**Gallus gallus DNA polymerase (POLD1)**

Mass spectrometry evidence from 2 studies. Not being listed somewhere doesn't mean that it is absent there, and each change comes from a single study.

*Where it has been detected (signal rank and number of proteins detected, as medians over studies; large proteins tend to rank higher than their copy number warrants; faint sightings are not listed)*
DT40 cells: #860 of 4100 (1 study)
brain: #4300 of 6300 (1 study)

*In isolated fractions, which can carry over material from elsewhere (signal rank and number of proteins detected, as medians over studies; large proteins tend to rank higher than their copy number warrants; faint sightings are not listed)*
DT40 cells, chromatin: #910 of 4200 (1 study)